Pseudomonas putida mmsA-2 (Methylmalonate semialdehyde dehydrogenase)

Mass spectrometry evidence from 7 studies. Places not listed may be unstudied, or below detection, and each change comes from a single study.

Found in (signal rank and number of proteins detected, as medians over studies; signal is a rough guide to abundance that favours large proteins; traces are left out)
* cultured cells: rank 310 of 1800 (7 studies, 160 to 1100)

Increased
* Pseudomonas putida KT2440 wild-type strain cultures | acetate vs glucose as carbon source | 3.2-fold (n=3)
* cells of engineered Pseudomonas putida KT2440 strains | evolved strain LSM1 vs parental strain JE3692, both in high sugar mixture medium | 3.1-fold (n=4)
* Pseudomonas putida KT2440 wild-type cells carrying plasmid pTE518 | 0.5 g/L isoprenol vs glucose | 1.6-fold (n=2)
* Pseudomonas putida KT2440 wild-type cells carrying plasmid pTE518 | 1 g/L isoprenol vs glucose | 1.7-fold (n=2)
* Pseudomonas putida KT2440 wild-type cells carrying plasmid pTE518 | 2 g/L isoprenol vs glucose | 2-fold (n=2)
* Pseudomonas putida KT2440 engineered strain 2595 | 24 h vs 8 h in deepwell plates | 3.5-fold (n=3); this study has 3 more such comparisons

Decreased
* Pseudomonas putida KT2440 isoprenol-producing CRISPRi strains | CRISPRi of PP_0812, PP_0815 vs control strain | 2.3-fold (n=3)
* genome-reduced Pseudomonas putida KT2440 SEM1.4 cells grown on acetate minimal medium | acetate-evolved clone vs parental strain, both grown in 100 mM acetate | 3.7-fold (n=4)